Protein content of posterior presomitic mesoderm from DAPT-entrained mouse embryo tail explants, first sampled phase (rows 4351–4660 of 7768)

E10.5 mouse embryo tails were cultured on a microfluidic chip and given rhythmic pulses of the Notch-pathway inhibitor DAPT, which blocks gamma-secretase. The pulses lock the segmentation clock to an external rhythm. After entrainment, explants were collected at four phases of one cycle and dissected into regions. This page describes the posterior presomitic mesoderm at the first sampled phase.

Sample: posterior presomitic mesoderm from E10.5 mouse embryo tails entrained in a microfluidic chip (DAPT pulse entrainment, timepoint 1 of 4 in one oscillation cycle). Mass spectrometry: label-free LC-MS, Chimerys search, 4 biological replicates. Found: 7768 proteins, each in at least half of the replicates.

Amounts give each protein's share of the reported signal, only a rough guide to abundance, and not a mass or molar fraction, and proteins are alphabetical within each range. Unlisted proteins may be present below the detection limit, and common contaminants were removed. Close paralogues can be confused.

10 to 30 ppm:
  Alcam – CD166 antigen
  Baiap2 – BAR/IMD domain-containing adapter protein 2
  Creg1 – Protein CREG1
  Erlec1 – Putative uncharacterized protein
  Fat4 – Protocadherin Fat 4
  Gmeb1 – Glucocorticoid modulatory element-binding protein 1
  Gpaa1 – GPI-anchor transamidase component GPAA1
  Heca – Hdc homolog, cell cycle regulator
  Ipo8 – Importin-8
  Lrrc20 – Leucine-rich repeat-containing protein 20
  Mmp14 – Matrix metalloproteinase-14
  Mon2 – Mon2 protein
  Mrpl57 – Large ribosomal subunit protein mL63
  Ngly1 – Peptide-N(4)-(N-acetyl-beta-glucosaminyl)asparagine amidase
  Nynrin – Protein NYNRIN
  Poc1a – POC1 centriolar protein homolog A
  Q8C9M6 – Large ribosomal subunit protein bL33m
  Rad23a – UV excision repair protein RAD23 homolog A
  Ralgapa1 – Ral GTPase-activating protein subunit alpha-1
  Ralgps2 – Ras-specific guanine nucleotide-releasing factor RalGPS2
  Septin3 – Neuronal-specific septin-3
  Sh3bp4 – SH3 domain-binding protein 4
  Slc39a7 – Solute carrier family 39 (Zinc transporter), member 7
  Spcs1 – Signal peptidase complex subunit 1
  Suds3 – Sin3 histone deacetylase corepressor complex component SDS3
  Syvn1 – E3 ubiquitin-protein ligase synoviolin
  Taf5 – Transcription initiation factor TFIID subunit 5
  Tmco1 – Calcium load-activated calcium channel
  Trafd1 – TRAF-type zinc finger domain-containing protein 1
  Ttc38 – Tetratricopeptide repeat protein 38
  Ttyh3 – Protein tweety homolog 3
  Ubap1 – Ubiquitin-associated protein 1
  Uqcc1 – Ubiquinol-cytochrome c reductase complex assembly factor 1
  Wipf2 – WAS/WASL-interacting protein family member 2
  Yrdc – Threonylcarbamoyl-AMP synthase
  Zfp37 – Zinc finger protein 37

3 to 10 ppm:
  2210016L21Rik – RIKEN cDNA 2210016L21 gene
  2310022A10Rik – RIKEN cDNA 2310022A10 gene
  5730455P16Rik – RIKEN cDNA 5730455P16 gene
  Aar2 – Protein AAR2 homolog
  Abat – 4-aminobutyrate aminotransferase, mitochondrial
  Abi2 – Abi2 protein
  Abl1 – Tyrosine-protein kinase
  Actr8 – Actin-related protein 8
  Ak1 – Adenylate kinase isoenzyme 1
  Akt1s1 – Proline-rich AKT1 substrate 1
  Aldh1a2 – Retinal dehydrogenase 2
  Alg11 – Mannosyltransferase IV(V)
  Alg8 – Alpha-1,3-glucosyltransferase
  Ankrd10 – Ankyrin repeat domain-containing protein 10
  Ankrd13a – Ankyrin repeat domain-containing protein 13A
  Ankzf1 – Ankyrin repeat and zinc finger domain-containing protein 1
  Anxa1 – Annexin
  Arhgap21 – Rho GTPase-activating protein 21
  Arhgap28 – Rho GTPase-activating protein 28
  Arxes1 – Adipocyte-related X-chromosome expressed sequence 1
  Asb3 – Ankyrin repeat and SOCS box protein 3
  Ascc3 – Activating signal cointegrator 1 complex subunit 3
  Asf1a – Histone chaperone ASF1A
  Atp11c – Phospholipid-transporting ATPase
  Atxn3 – Ataxin 3
  Aven – Cell death regulator Aven
  B4gat1 – Beta-1,4-glucuronyltransferase 1
  B7U582 – Heat shock protein 70-2
  Babam2 – BRISC and BRCA1-A complex member 2
  Baz2b – Bromodomain adjacent to zinc finger domain protein 2B
  Bbs2 – BBSome complex member BBS2
  Bckdk – Branched-chain alpha-ketoacid dehydrogenase kinase
  Bcr – Breakpoint cluster region protein
  Becn1 – Beclin-1
  Bnip2 – Putative uncharacterized protein
  Bod1 – Biorientation of chromosomes in cell division protein 1
  Bub1 – Mitotic checkpoint serine/threonine-protein kinase BUB1
  C2cd3 – C2 domain-containing protein 3
  Cabin1 – Calcineurin binding protein 1, isoform CRA_a
  Cc2d1a – Coiled-coil and C2 domain-containing protein 1A
  Ccdc117 – Coiled-coil domain-containing protein 117
  Ccnt2 – Putative uncharacterized protein
  Cd151 – CD151 antigen
  Cdipt – CDP-diacylglycerol--inositol 3-phosphatidyltransferase
  Cer1 – Cerberus
  Chid1 – Chitinase domain-containing protein 1
  Chmp6 – Charged multivesicular body protein 6
  Chrac1 – Chromatin accessibility complex protein 1
  Chst7 – Carbohydrate sulfotransferase 7
  Ciao2b – Cytosolic iron-sulfur assembly component 2B
  Clu – Clusterin
  Cmc2 – COX assembly mitochondrial protein 2 homolog
  Cnot4 – CCR4-NOT transcription complex subunit 4
  Col5a1 – Collagen, type V, alpha 1
  Coq5 – 2-methoxy-6-polyprenyl-1,4-benzoquinol methylase, mitochondrial
  Coq7 – 5-demethoxyubiquinone hydroxylase, mitochondrial
  Csad – Cysteine sulfinic acid decarboxylase
  Csnk1d – Casein kinase I isoform delta
  Cyhr1 – Cysteine and histidine-rich protein 1
  Daam1 – MKIAA0666 protein
  Dapk3 – Death-associated kinase 3, isoform CRA_a
  Dcaf5 – Putative uncharacterized protein
  Dennd11 – DENN domain-containing protein 11
  Derpc – Decreased expression in renal and prostate cancer protein
  Dhtkd1 – 2-oxoadipate dehydrogenase complex component E1
  Dlk1 – Protein delta homolog 1
  Dnmt3b – DNA cytosine methyltransferase 3b6
  Dnttip1 – Deoxynucleotidyltransferase terminal-interacting protein 1
  Dph5 – Diphthine methyl ester synthase
  Dph7 – Diphthine methyltransferase
  Dpp8 – Dipeptidyl peptidase 8
  Dsc2 – Desmocollin-2
  Dzip3 – E3 ubiquitin-protein ligase DZIP3
  Ears2 – Nondiscriminating glutamyl-tRNA synthetase EARS2, mitochondrial
  Efemp2 – EGF-containing fibulin-like extracellular matrix protein 2
  Egfr – Epidermal growth factor receptor
  Ehbp1 – EH domain-binding protein 1
  Eif2ak2 – Interferon-induced, double-stranded RNA-activated protein kinase
  Eif2ak4 – eIF-2-alpha kinase GCN2
  Eif4e2 – Eukaryotic translation initiation factor 4E type 2
  Ell – RNA polymerase II elongation factor ELL
  Epn2 – Epsin-2
  Ercc3 – General transcription and DNA repair factor IIH helicase/translocase subunit XPB
  Erlin1 – Erlin-1
  Etv6 – Transcription factor ETV6
  Fam118b – Protein FAM118B
  Fam193a – Protein FAM193A
  Fblim1 – Filamin-binding LIM protein 1
  Fbxo21 – F-box only protein 21
  Fbxo28 – F-box only protein 28
  Fbxo3 – F-box only protein 3
  Fcho2 – F-BAR domain only protein 2
  Fermt1 – Fermitin family homolog 1
  Fhip2a – FHF complex subunit HOOK interacting protein 2A
  Fignl1 – Fidgetin-like protein 1
  Fmnl2 – Formin-like protein 2
  Fn3krp – Ketosamine-3-kinase
  Foxk2 – Forkhead box protein K2
  Foxred1 – FAD-dependent oxidoreductase domain-containing protein 1
  Frmd4a – FERM domain-containing protein 4A
  Fxn – Frataxin
  Gabpb2 – GA-binding protein subunit beta-2
  Gadd45gip1 – Large ribosomal subunit protein mL64
  Gbp7 – Guanylate-binding protein 7
  Gdf11 – Growth/differentiation factor 11
  Gid8 – Glucose-induced degradation protein 8 homolog
  Gnpat – Dihydroxyacetone phosphate acyltransferase
  Gopc – Golgi-associated PDZ and coiled-coil motif-containing protein
  Gps2 – G protein pathway suppressor 2
  Grb7 – Growth factor receptor-bound protein 7
  Gsn – Gelsolin, isoform CRA_c
  Gstm6 – Putative uncharacterized protein
  Gtf2a2 – Transcription initiation factor IIA subunit 2
  Gtpbp8 – GTP-binding protein 8
  Hax1 – HCLS1-associated protein X-1
  Hoxa13 – Homeobox protein Hox-A13
  Hoxd12 – Homeobox protein Hox-D12
  Hsd17b8 – (3R)-3-hydroxyacyl-CoA dehydrogenase
  Hspa12b – Heat shock 70 kDa protein 12B
  Id1 – Idb1 protein
  Ift27 – Intraflagellar transport protein 27 homolog
  Igsf3 – Immunoglobulin superfamily member 3
  Ikbip – Inhibitor of nuclear factor kappa-B kinase-interacting protein
  Ikbkg – Inhibitor of kappaB kinase gamma
  Itm2c – Integral membrane protein 2C
  Jarid2 – Protein Jumonji
  Kansl2 – KAT8 regulatory NSL complex subunit 2
  Kbtbd2 – MKIAA1489 protein
  Kgd4 – Alpha-ketoglutarate dehydrogenase component 4
  Kif3b – Kinesin-like protein
  Klhl25 – Kelch-like protein 25
  Kmt5b – Histone-lysine N-methyltransferase KMT5B
  Lrrc57 – Putative uncharacterized protein
  Lsr – Lipolysis-stimulated lipoprotein receptor
  Map2k3 – Putative uncharacterized protein
  Mavs – Mitochondrial antiviral-signaling protein
  Mcm10 – Protein MCM10 homolog
  Med22 – Mediator of RNA polymerase II transcription subunit 22
  Med24 – Mediator of RNA polymerase II transcription subunit 24
  Med25 – Mediator of RNA polymerase II transcription subunit 25
  Med8 – Mediator of RNA polymerase II transcription subunit 8
  Mgat1 – Mannoside acetylglucosaminyltransferase 1, isoform CRA_a
  Minpp1 – Multiple inositol polyphosphate phosphatase 1
  Mkrn2 – E3 ubiquitin-protein ligase makorin-2
  Mrpl20 – Large ribosomal subunit protein bL20m
  Mrpl23 – Large ribosomal subunit protein uL23m
  Mrps14 – Small ribosomal subunit protein uS14m
  Mrps2 – Small ribosomal subunit protein uS2m
  Mrps24 – Small ribosomal subunit protein uS3m
  Mrtfa – Myocardin-related transcription factor A
  Msl1 – Male-specific lethal 1 homolog
  Mtfr1l – Mitochondrial fission regulator 1-like
  Naa16 – N-alpha-acetyltransferase 16, NatA auxiliary subunit
  Natd1 – Protein NATD1
  Ncs1 – Neuronal calcium sensor 1
  Ndufaf3 – NADH dehydrogenase [ubiquinone] 1 alpha subcomplex assembly factor 3
  Ndufaf4 – NADH dehydrogenase [ubiquinone] 1 alpha subcomplex assembly factor 4
  Nfya – Nfya protein
  Nkd2 – Protein naked cuticle homolog 2
  Nkiras2 – NF-kappa-B inhibitor-interacting Ras-like protein 2
  Nol7 – U3 small nucleolar RNA-associated protein NOL7
  Notch2 – Neurogenic locus notch homolog protein 2
  Npepl1 – Putative uncharacterized protein
  Nsmce4a – MCG1618, isoform CRA_c
  Nsun4 – 5-cytosine rRNA methyltransferase NSUN4
  Nuf2 – Kinetochore protein Nuf2
  Ogfod3 – 2-oxoglutarate and iron-dependent oxygenase domain-containing protein 3
  P4ha2 – Procollagen-proline, 2-oxoglutarate 4-dioxygenase (Proline 4-hydroxylase), alpha II polypeptide, isoform CRA_f
  Palm3 – Paralemmin-3
  Pcgf6 – Polycomb group RING finger protein 6
  Pcif1 – Putative uncharacterized protein
  Pde4d – Phosphodiesterase
  Peg10 – Retrotransposon-derived protein PEG10
  Pfkp – ATP-dependent 6-phosphofructokinase
  Pgm5 – Phosphoglucomutase-like protein 5
  Phf8 – Histone lysine demethylase PHF8
  Pklr – Pyruvate kinase
  Pkn1 – Serine/threonine-protein kinase N1
  Plcg2 – 1-phosphatidylinositol 4,5-bisphosphate phosphodiesterase gamma-2
  Plscr3 – Phospholipid scramblase
  Poc5 – Centrosomal protein POC5
  Polr1f – TWIST neighbor
  Prorsd1 – Prolyl-tRNA synthetase associated domain-containing protein 1
  Prpsap2 – Putative uncharacterized protein
  Ptcd1 – Pentatricopeptide repeat-containing protein 1, mitochondrial
  Ptp4a1 – protein-tyrosine-phosphatase
  Ptpra – Receptor-type tyrosine-protein phosphatase
  Pttg1ip – Pituitary tumor-transforming gene 1 protein-interacting protein
  Pygm – Glycogen phosphorylase, muscle form
  Q3TQI7 – Splicing factor C9orf78 homolog
  Q922M7 – Ashwin
  Qsox2 – Sulfhydryl oxidase 2
  R3hcc1 – R3H and coiled-coil domain-containing protein 1
  Rab11fip1 – Rab11 family-interacting protein 1
  Rabif – Guanine nucleotide exchange factor MSS4
  Rad51ap1 – RAD51-associated protein 1
  Ralb – Putative uncharacterized protein
  Ralbp1 – Putative uncharacterized protein
  Rarg – Retinoic acid receptor gamma
  Rasa3 – Putative uncharacterized protein
  Rbmx2 – RNA-binding motif protein, X-linked 2
  Rchy1 – RING finger and CHY zinc finger domain-containing protein 1
  Renbp – N-acylglucosamine 2-epimerase
  Rfk – Riboflavin kinase
  Rlf – Rearranged L-myc fusion sequence
  Rnf14 – E3 ubiquitin-protein ligase RNF14
  Rnf216 – E3 ubiquitin-protein ligase RNF216
  Rrp36 – Ribosomal RNA-processing protein 36 homolog
  Rsbn1l – MCG120108, isoform CRA_a
  S100a13 – Protein S100-A13
  Scnm1 – Sodium channel modifier 1
  Scoc – Short coiled-coil protein
  Sec14l2 – SEC14-like protein 2
  Sec24a – Protein transport protein Sec24A
  Serpina1a – Alpha-1-antitrypsin 1-1
  Sin3b – Putative uncharacterized protein
  Ska2 – SKA complex subunit 2
  Slc25a20 – Solute carrier family 25 (Mitochondrial carnitine/acylcarnitine translocase), member 20
  Slfn9 – Schlafen family member 9
  Snf8 – Vacuolar-sorting protein SNF8
  Snx15 – Sorting nexin-15
  Sorbs3 – Vinexin
  Sort1 – Sortilin
  Spacdr – Putative uncharacterized protein
  Spata13 – Spermatogenesis-associated protein 13
  Ssr3 – Putative uncharacterized protein
  Stk39 – Serine/threonine kinase 39, STE20/SPS1 homolog (Yeast)
  Surf1 – SURF1-like protein
  Taf1 – Transcription initiation factor TFIID subunit
  Taf3 – TAF3 RNA polymerase II, TATA box binding protein (TBP)-associated factor
  Tceal5 – Transcription elongation factor A protein-like 5
  Tgoln1 – Tgoln1 protein
  Thg1l – Probable tRNA(His) guanylyltransferase
  Tiam1 – T-cell lymphoma invasion and metastasis 1
  Tmem231 – Transmembrane protein 231
  Tomm6 – Mitochondrial import receptor subunit TOM6 homolog
  Tpmt – Thiopurine S-methyltransferase
  Tprg1l – Tumor protein p63-regulated gene 1-like protein
  Traf6 – TNF receptor-associated factor 6
  Trappc13 – Trafficking protein particle complex subunit 13
  Tsen15 – tRNA-splicing endonuclease subunit SEN15
  Ttr – Transthyretin
  Tubb3 – Tubulin beta-3 chain
  Txn2 – Thioredoxin, mitochondrial
  Tyw3 – tRNA-yW synthesizing protein 3 homolog (S. cerevisiae)
  Ubac2 – Ubiquitin-associated domain-containing protein 2
  Ubxn4 – UBX domain containing 2, isoform CRA_a
  Ubxn6 – UBX domain-containing protein 6
  Uck1 – Uridine kinase
  Upf3b – UPF3 regulator of nonsense transcripts homolog B (yeast)
  Usp16 – Ubiquitin carboxyl-terminal hydrolase 16
  Vma22 – Vacuolar ATPase assembly protein VMA22
  Vps13c – Intermembrane lipid transfer protein VPS13C
  Vps37b – Vacuolar protein sorting-associated protein 37B
  Vrk3 – Serine/threonine-protein kinase VRK3
  Vti1b – Vesicle transport through interaction with t-SNAREs 1B homolog
  Washc3 – WASH complex subunit 3
  Washc5 – WASH complex subunit 5
  Wdr62 – WD repeat-containing protein 62
  Xpo6 – Exportin-6
  Xrcc4 – DNA repair protein XRCC4
  Yeats4 – YEATS domain-containing protein 4
  Yju2 – Splicing factor YJU2
  Ypel5 – Protein yippee-like 5
  Zadh2 – Zinc binding alcohol dehydrogenase, domain containing 2
  Zbtb34 – MKIAA1993 protein
  Zc4h2 – Zinc finger C4H2 domain-containing protein
  Zfp358 – Zinc finger protein 358
  Zfp384 – Zfp384 protein
  Zfp592 – C2H2-type domain-containing protein
  Zfp869 – Uncharacterized protein
  Zic3 – Zinc finger protein ZIC 3
  Znf521 – Zinc finger protein 521
  Znf593 – Zinc finger protein 593